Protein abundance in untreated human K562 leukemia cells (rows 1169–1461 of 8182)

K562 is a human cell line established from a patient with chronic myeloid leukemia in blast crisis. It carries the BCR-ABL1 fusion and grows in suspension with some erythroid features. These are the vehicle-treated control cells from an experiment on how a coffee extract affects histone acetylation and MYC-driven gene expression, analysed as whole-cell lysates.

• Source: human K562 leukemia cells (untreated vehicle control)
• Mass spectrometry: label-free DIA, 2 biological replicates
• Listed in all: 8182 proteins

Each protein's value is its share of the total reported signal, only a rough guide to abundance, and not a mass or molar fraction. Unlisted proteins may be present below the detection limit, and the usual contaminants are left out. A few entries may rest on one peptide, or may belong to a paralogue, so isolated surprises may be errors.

Heme oxygenase 2 (HMOX2): 0.016%; Growth factor receptor-bound protein 2 (GRB2): 0.016%; ATP-dependent RNA helicase DDX18 (DDX18): 0.016%; WD repeat-containing protein 75 (WDR75): 0.016%; 5'-nucleotidase domain-containing protein 1 (NT5DC1): 0.016%; Thioredoxin reductase 1, cytoplasmic (TXNRD1): 0.016%; Succinate--CoA ligase [ADP/GDP-forming] subunit alpha, mitochondrial (SUCLG1): 0.016%; Carbonic anhydrase-related protein (CA8): 0.016%; 26S proteasome non-ATPase regulatory subunit 9 (PSMD9): 0.016%; Macrophage-capping protein (CAPG): 0.016%; Ribonucleoprotein PTB-binding 1 (RAVER1): 0.016%; Ribonucleoside-diphosphate reductase large subunit (RRM1): 0.016%; Ribosome biogenesis protein WDR12 (WDR12): 0.016%; Zinc finger protein ZPR1 (ZPR1): 0.016%; Nucleoporin Nup43 (NUP43): 0.016%; Actin-like protein 6A (ACTL6A): 0.016%; Cytoplasmic dynein 1 light intermediate chain 1 (DYNC1LI1): 0.016%; Histidine--tRNA ligase, cytoplasmic (HARS1): 0.016%; Transcription factor IIIB 90 kDa subunit (BRF1): 0.016%; ATPase family AAA domain-containing protein 3A (ATAD3A): 0.016%; ATPase family gene 2 protein homolog A (AFG2A): 0.016%; SRSF protein kinase 1 (SRPK1): 0.016%; Ribosomal oxygenase 2 (RIOX2): 0.016%; Histone-lysine N-methyltransferase EHMT2 (EHMT2): 0.016%.
Inositol hexakisphosphate and diphosphoinositol-pentakisphosphate kinase 2 (PPIP5K2): 0.016%; Kinesin-like protein KIF14 (KIF14): 0.016%; Bifunctional methylenetetrahydrofolate dehydrogenase/cyclohydrolase, mitochondrial (MTHFD2): 0.016%; Exportin-7 (XPO7): 0.016%; Protein transport protein Sec24B (SEC24B): 0.015%; Transcription factor BTF3 (BTF3): 0.015%; Signal recognition particle subunit SRP72 (SRP72): 0.015%; Chromodomain-helicase-DNA-binding protein 4 (CHD4): 0.015%; eIF5-mimic protein 2 (BZW1): 0.015%; Signal recognition particle subunit SRP68 (SRP68): 0.015%; Transcription elongation regulator 1 (TCERG1): 0.015%; Rho guanine nucleotide exchange factor 10 (ARHGEF10): 0.015%; Hyaluronan mediated motility receptor (HMMR): 0.015%; GRIP1-associated protein 1 (GRIPAP1): 0.015%; Regulator of nonsense transcripts 1 (UPF1): 0.015%; Golgin subfamily A member 2 (GOLGA2): 0.015%; Cilia- and flagella-associated protein 97 (CFAP97): 0.015%; NADH dehydrogenase [ubiquinone] 1 alpha subcomplex assembly factor 2 (NDUFAF2): 0.015%; Chromobox protein homolog 1 (CBX1): 0.015%; Bystin (BYSL): 0.015%; Small ubiquitin-related modifier 1 (SUMO1): 0.015%; Guanine nucleotide-binding protein-like 3 (GNL3): 0.015%; Ankyrin repeat domain-containing protein 50 (ANKRD50): 0.015%; Telomerase RNA component interacting RNase (TRIR): 0.015%.
Lamin-B2 (LMNB2): 0.015%; Sorting and assembly machinery component 50 homolog (SAMM50): 0.015%; Polymerase delta-interacting protein 3 (POLDIP3): 0.015%; 5-cytosine rRNA methyltransferase NSUN4 (NSUN4): 0.015%; Ubiquitin-protein ligase E3A (UBE3A): 0.015%; Eukaryotic translation initiation factor 2D (EIF2D): 0.015%; Protein CDV3 homolog (CDV3): 0.015%; AT-rich interactive domain-containing protein 1A (ARID1A): 0.015%; Synapse-associated protein 1 (SYAP1): 0.015%; Methylmalonate-semialdehyde/malonate-semialdehyde dehydrogenase [acylating], mitochondrial (ALDH6A1): 0.015%; Epidermal growth factor receptor substrate 15 (EPS15): 0.015%; Alpha-adducin (ADD1): 0.015%; Mitochondrial inner membrane m-AAA protease component AFG3L2 (AFG3L2): 0.015%; Protein CIP2A (CIP2A): 0.015%; Retinoblastoma-associated protein (RB1): 0.015%; Interferon-inducible double-stranded RNA-dependent protein kinase activator A (PRKRA): 0.015%; Beta-hexosaminidase subunit beta (HEXB): 0.015%; Procollagen-lysine,2-oxoglutarate 5-dioxygenase 1 (PLOD1): 0.015%; NADH dehydrogenase [ubiquinone] 1 beta subcomplex subunit 10 (NDUFB10): 0.015%; Nicastrin (NCSTN): 0.015%; Prolyl 4-hydroxylase subunit alpha-1 (P4HA1): 0.015%; 1-phosphatidylinositol 3-phosphate 5-kinase (PIKFYVE): 0.015%; Ribosomal RNA processing protein 36 homolog (RRP36): 0.015%; COP9 signalosome complex subunit 3 (COPS3): 0.015%.
Pre-mRNA-processing factor 40 homolog A (PRPF40A): 0.015%; PHD finger protein 12 (PHF12): 0.015%; Vacuolar fusion protein MON1 homolog B (MON1B): 0.015%; Endoplasmic reticulum lectin 1 (ERLEC1): 0.015%; Aspartate aminotransferase, cytoplasmic (GOT1): 0.015%; 3-hydroxyisobutyryl-CoA hydrolase, mitochondrial (HIBCH): 0.015%; Mitochondrial Rho GTPase 2 (RHOT2): 0.015%; Transcription elongation factor A protein 1 (TCEA1): 0.015%; Ubiquitin-conjugating enzyme E2 variant 2 (UBE2V2): 0.015%; Emerin (EMD): 0.015%; Nuclear pore complex protein Nup107 (NUP107): 0.015%; Choline-phosphate cytidylyltransferase A (PCYT1A): 0.015%; Ubiquitin carboxyl-terminal hydrolase 7 (USP7): 0.015%; Nestin (NES): 0.015%; RNA-binding protein FXR1 (FXR1): 0.015%; MARCKS-related protein (MARCKSL1): 0.015%; Protein AATF (AATF): 0.015%; Protein phosphatase methylesterase 1 (PPME1): 0.015%; Putative RNA-binding protein 15B (RBM15B): 0.015%; E3 ubiquitin-protein ligase Itchy homolog (ITCH): 0.015%; Structural maintenance of chromosomes flexible hinge domain-containing protein 1 (SMCHD1): 0.015%; PDZ and LIM domain protein 5 (PDLIM5): 0.015%; Ubiquilin-1 (UBQLN1): 0.015%; Lysosome-associated membrane glycoprotein 1 (LAMP1): 0.015%.
Cleavage and polyadenylation specificity factor subunit 3 (CPSF3): 0.015%; RNA-binding protein 39 (RBM39): 0.015%; PHD finger protein 23 (PHF23): 0.015%; Ubiquitin-conjugating enzyme E2 K (UBE2K): 0.015%; C-type lectin domain family 2 member B (CLEC2B): 0.014%; ATP-dependent RNA helicase DDX42 (DDX42): 0.014%; Zinc finger protein 708 (ZNF708): 0.014%; E3 SUMO-protein ligase NSE2 (NSMCE2): 0.014%; Pyridoxine-5'-phosphate oxidase (PNPO): 0.014%; Replication protein A 70 kDa DNA-binding subunit (RPA1): 0.014%; Proliferation marker protein Ki-67 (MKI67): 0.014%; Splicing factor 1 (SF1): 0.014%; Cytoplasmic aconitate hydratase (ACO1): 0.014%; Alpha-centractin (ACTR1A): 0.014%; Nuclear pore complex protein Nup160 (NUP160): 0.014%; LRP chaperone MESD (MESD): 0.014%; Vacuolar protein sorting-associated protein 28 homolog (VPS28): 0.014%; Beta-arrestin-1 (ARRB1): 0.014%; Inactive tyrosine-protein kinase 7 (PTK7): 0.014%; Ankyrin-1 (ANK1): 0.014%; Protein phosphatase 1A (PPM1A): 0.014%; Pleckstrin homology-like domain family B member 1 (PHLDB1): 0.014%; Cathepsin B (CTSB): 0.014%; Cytosolic phospholipase A2 (PLA2G4A): 0.014%.
Nucleolar complex protein 2 homolog (NOC2L): 0.014%; Small ribosomal subunit protein uS10 (RPS20): 0.014%; Reticulocalbin-2 (RCN2): 0.014%; SWI/SNF-related matrix-associated actin-dependent regulator of chromatin subfamily A member 5 (SMARCA5): 0.014%; Translocon-associated protein subunit delta (SSR4): 0.014%; Gamma-adducin (ADD3): 0.014%; V-type proton ATPase subunit S1 (ATP6AP1): 0.014%; Zinc-regulated GTPase metalloprotein activator 1B (ZNG1B): 0.014%; Mitotic deacetylase-associated SANT domain protein (MIDEAS): 0.014%; FAS-associated factor 1 (FAF1): 0.014%; Clathrin heavy chain 2 (CLTCL1): 0.014%; 26S proteasome regulatory subunit 10B (PSMC6): 0.014%; Fructose-bisphosphate aldolase C (ALDOC): 0.014%; Peptidyl-prolyl cis-trans isomerase F, mitochondrial (PPIF): 0.014%; Prolyl 3-hydroxylase OGFOD1 (OGFOD1): 0.014%; Protein enabled homolog (ENAH): 0.014%; H/ACA ribonucleoprotein complex subunit DKC1 (DKC1): 0.014%; COP9 signalosome complex subunit 2 (COPS2): 0.014%; Ribosome biogenesis protein BRX1 homolog (BRIX1): 0.014%; Rab GTPase-binding effector protein 2 (RABEP2): 0.014%; Transcription factor p65 (RELA): 0.014%; Eukaryotic translation initiation factor 4 gamma 3 (EIF4G3): 0.014%; Serine/arginine-rich splicing factor 5 (SRSF5): 0.014%; Vacuolar protein sorting-associated protein 26A (VPS26A): 0.014%.
Solute carrier family 12 member 2 (SLC12A2): 0.014%; Exocyst complex component 3 (EXOC3): 0.014%; Small ribosomal subunit protein uS8 (RPS15A): 0.014%; UDP-glucose:glycoprotein glucosyltransferase 1 (UGGT1): 0.014%; WD repeat-containing protein 62 (WDR62): 0.014%; Ubiquitin carboxyl-terminal hydrolase isozyme L3 (UCHL3): 0.014%; AT-rich interactive domain-containing protein 2 (ARID2): 0.014%; Succinate--CoA ligase [ADP-forming] subunit beta, mitochondrial (SUCLA2): 0.014%; Caspase-8 (CASP8): 0.014%; Glutaminase kidney isoform, mitochondrial (GLS): 0.014%; G-rich sequence factor 1 (GRSF1): 0.014%; Prenylcysteine oxidase 1 (PCYOX1): 0.014%; Protein Jade-1 (JADE1): 0.014%; Protein-L-isoaspartate(D-aspartate) O-methyltransferase (PCMT1): 0.014%; Serine/threonine-protein phosphatase 2A 56 kDa regulatory subunit alpha isoform (PPP2R5A): 0.014%; Oxysterol-binding protein-related protein 3 (OSBPL3): 0.014%; Serine/threonine-protein phosphatase PP1-beta catalytic subunit (PPP1CB): 0.014%; 2,4-dienoyl-CoA reductase [(3E)-enoyl-CoA-producing], mitochondrial (DECR1): 0.014%; Medium-chain specific acyl-CoA dehydrogenase, mitochondrial (ACADM): 0.014%; Ubiquitin domain-containing protein UBFD1 (UBFD1): 0.014%; Kinesin-like protein KIF22 (KIF22): 0.014%; Integrin beta-1 (ITGB1): 0.014%; Mediator of RNA polymerase II transcription subunit 12 (MED12): 0.014%; 2-(3-amino-3-carboxypropyl)histidine synthase subunit 2 (DPH2): 0.014%.
FAS-associated factor 2 (FAF2): 0.014%; Ubiquitin recognition factor in ER-associated degradation protein 1 (UFD1): 0.014%; Negative elongation factor E (NELFE): 0.014%; Serine/threonine-protein kinase RIO1 (RIOK1): 0.014%; Mediator of RNA polymerase II transcription subunit 6 (MED6): 0.014%; Proteasome subunit beta type-7 (PSMB7): 0.014%; NADPH:adrenodoxin oxidoreductase, mitochondrial (FDXR): 0.014%; Calponin-2 (CNN2): 0.014%; Adenylate kinase isoenzyme 6 (AK6): 0.014%; Double-strand break repair protein MRE11 (MRE11): 0.014%; Interferon-induced, double-stranded RNA-activated protein kinase (EIF2AK2): 0.014%; Zinc finger protein 64 (ZFP64): 0.014%; Neurofibromin (NF1): 0.014%; Thyroid transcription factor 1-associated protein 26 (CCDC59): 0.014%; Sec1 family domain-containing protein 1 (SCFD1): 0.014%; Sorting nexin-6 (SNX6): 0.014%; E3 ubiquitin-protein ligase ZNF598 (ZNF598): 0.014%; Ubiquitin-like modifier-activating enzyme 5 (UBA5): 0.014%; ATP-dependent RNA helicase DDX25 (DDX25): 0.014%; Ubiquitin carboxyl-terminal hydrolase 10 (USP10): 0.014%; DnaJ homolog subfamily C member 3 (DNAJC3): 0.014%; ER membrane protein complex subunit 1 (EMC1): 0.014%; Kinectin (KTN1): 0.014%; Cleavage and polyadenylation specificity factor subunit 2 (CPSF2): 0.014%.
Thyroid receptor-interacting protein 11 (TRIP11): 0.014%; Protein-lysine N-trimethyltransferase SMYD5 (SMYD5): 0.014%; Cell division cycle protein 23 homolog (CDC23): 0.014%; Leucine-rich repeat-containing protein 47 (LRRC47): 0.014%; Pyridoxal-dependent decarboxylase domain-containing protein 1 (PDXDC1): 0.014%; PTB domain-containing engulfment adapter protein 1 (GULP1): 0.014%; Lysine-specific demethylase 2B (KDM2B): 0.014%; Actin-related protein 2/3 complex subunit 5-like protein (ARPC5L): 0.014%; Rho guanine nucleotide exchange factor 12 (ARHGEF12): 0.014%; Lymphokine-activated killer T-cell-originated protein kinase (PBK): 0.014%; Proteasome activator complex subunit 1 (PSME1): 0.014%; Fidgetin-like protein 1 (FIGNL1): 0.014%; Erlin-2 (ERLIN2): 0.014%; Pumilio homolog 2 (PUM2): 0.014%; Nuclear pore complex protein Nup155 (NUP155): 0.014%; Neuralized-like protein 4 (NEURL4): 0.014%; Kinase D-interacting substrate of 220 kDa (KIDINS220): 0.014%; Transforming acidic coiled-coil-containing protein 3 (TACC3): 0.014%; Vacuolar protein sorting-associated protein 4A (VPS4A): 0.014%; Lipid scramblase CLPTM1L (CLPTM1L): 0.014%; Methionine--tRNA ligase, mitochondrial (MARS2): 0.014%; DnaJ homolog subfamily A member 3, mitochondrial (DNAJA3): 0.014%; Tetratricopeptide repeat protein 4 (TTC4): 0.014%; Transcription elongation factor SPT5 (SUPT5H): 0.013%.
PAT complex subunit CCDC47 (CCDC47): 0.013%; RNA-binding protein 25 (RBM25): 0.013%; DNA fragmentation factor subunit alpha (DFFA): 0.013%; Histone H4 (H4C1): 0.013%; Non-histone chromosomal protein HMG-14 (HMGN1): 0.013%; Large ribosomal subunit protein eL19 (RPL19): 0.013%; Prefoldin subunit 4 (PFDN4): 0.013%; Bifunctional 3'-phosphoadenosine 5'-phosphosulfate synthase 1 (PAPSS1): 0.013%; Serine/arginine repetitive matrix protein 1 (SRRM1): 0.013%; Protein phosphatase 1G (PPM1G): 0.013%; Ribonucleases P/MRP protein subunit POP1 (POP1): 0.013%; Large ribosomal subunit protein eL43 (RPL37A): 0.013%; U3 small nucleolar ribonucleoprotein protein IMP4 (IMP4): 0.013%; 5'-3' exonuclease PLD3 (PLD3): 0.013%; Quinone oxidoreductase (CRYZ): 0.013%; Palmitoyl-protein thioesterase 1 (PPT1): 0.013%; AP2-associated protein kinase 1 (AAK1): 0.013%; U3 small nucleolar ribonucleoprotein protein MPP10 (MPHOSPH10): 0.013%; Ubiquitin carboxyl-terminal hydrolase 9X (USP9X): 0.013%; U2 small nuclear ribonucleoprotein A' (SNRPA1): 0.013%; Signal transducer and activator of transcription 3 (STAT3): 0.013%; Chaperone Ric-8A (RIC8A): 0.013%; Outer kinetochore KNL1 complex subunit KNL1 (KNL1): 0.013%; Superkiller complex protein 8 (SKIC8): 0.013%.
N-acylneuraminate cytidylyltransferase (CMAS): 0.013%; Tyrosine-protein phosphatase non-receptor type 1 (PTPN1): 0.013%; Translin-associated protein X (TSNAX): 0.013%; MAP/microtubule affinity-regulating kinase 3 (MARK3): 0.013%; ATP-dependent 6-phosphofructokinase, platelet type (PFKP): 0.013%; Probable U3 small nucleolar RNA-associated protein 11 (UTP11): 0.013%; MKI67 FHA domain-interacting nucleolar phosphoprotein (NIFK): 0.013%; Spindle assembly abnormal protein 6 homolog (SASS6): 0.013%; Trimethylguanosine synthase (TGS1): 0.013%; General transcription factor II-I (GTF2I): 0.013%; RNA-binding protein 10 (RBM10): 0.013%; Dedicator of cytokinesis protein 6 (DOCK6): 0.013%; PDZ domain-containing protein 8 (PDZD8): 0.013%; Paraspeckle component 1 (PSPC1): 0.013%; Bromodomain-containing protein 7 (BRD7): 0.013%; Ubiquitin carboxyl-terminal hydrolase 39 (USP39): 0.013%; Caspase-3 (CASP3): 0.013%; Cyclin-dependent kinase 13 (CDK13): 0.013%; Lysine-specific histone demethylase 2 (KDM1B): 0.013%; Probable ATP-dependent RNA helicase DDX46 (DDX46): 0.013%; Large proline-rich protein BAG6 (BAG6): 0.013%; Exosome complex component RRP45 (EXOSC9): 0.013%; Cytochrome b-c1 complex subunit 6, mitochondrial (UQCRH): 0.013%; YTH domain-containing family protein 2 (YTHDF2): 0.013%.
CTP synthase 2 (CTPS2): 0.013%; Methylcrotonoyl-CoA carboxylase beta chain, mitochondrial (MCCC2): 0.013%; IST1 homolog (IST1): 0.013%; Phosphomevalonate kinase (PMVK): 0.013%; Retinoblastoma-binding protein 5 (RBBP5): 0.013%; Craniofacial development protein 1 (CFDP1): 0.013%; 1-acylglycerol-3-phosphate O-acyltransferase ABHD5 (ABHD5): 0.013%; NADPH--cytochrome P450 reductase (POR): 0.013%; Neutral amino acid transporter A (SLC1A4): 0.013%; Probable ATP-dependent RNA helicase DDX23 (DDX23): 0.013%; Regulation of nuclear pre-mRNA domain-containing protein 1B (RPRD1B): 0.013%; Nucleobindin-2 (NUCB2): 0.013%; Rho guanine nucleotide exchange factor 1 (ARHGEF1): 0.013%; Protein PML (PML): 0.013%; Glutamine--fructose-6-phosphate aminotransferase [isomerizing] 1 (GFPT1): 0.013%; Small ribosomal subunit protein eS21 (RPS21): 0.013%; Protein transport protein Sec23A (SEC23A): 0.013%; DNA mismatch repair protein Msh6 (MSH6): 0.013%; Oxysterol-binding protein 1 (OSBP): 0.013%; Tubulin-specific chaperone D (TBCD): 0.013%; Vacuolar protein sorting-associated protein VTA1 homolog (VTA1): 0.013%; D-3-phosphoglycerate dehydrogenase (PHGDH): 0.013%; Adenylosuccinate lyase (ADSL): 0.013%; tRNA wybutosine-synthesizing protein 3 homolog (TYW3): 0.013%.
Membrane-associated guanylate kinase, WW and PDZ domain-containing protein 1 (MAGI1): 0.013%; Multifunctional procollagen lysine hydroxylase and glycosyltransferase LH3 (PLOD3): 0.013%; Cartilage intermediate layer protein 2 (CILP2): 0.013%; m7GpppN-mRNA hydrolase (DCP2): 0.013%; Leucine--tRNA ligase, mitochondrial (LARS2): 0.013%.